Glycine max LOC100812783, AAA+ ATPase domain-containing protein [C6TE07]

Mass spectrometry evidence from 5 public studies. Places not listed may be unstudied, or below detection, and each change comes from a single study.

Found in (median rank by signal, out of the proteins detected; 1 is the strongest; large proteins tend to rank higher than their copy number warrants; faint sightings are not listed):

* radicle; rank 330 of 3100 (1 study)
* seed; rank 500 of 3500 (1 study)
* leaf; rank 730 of 7200 (1 study)
* miso (microbial community with Glycine max); rank 300 of 1200 (1 study)
* alternative protein food; rank 710 of 4300 (1 study)
* tofu; rank 480 of 1300 (1 study)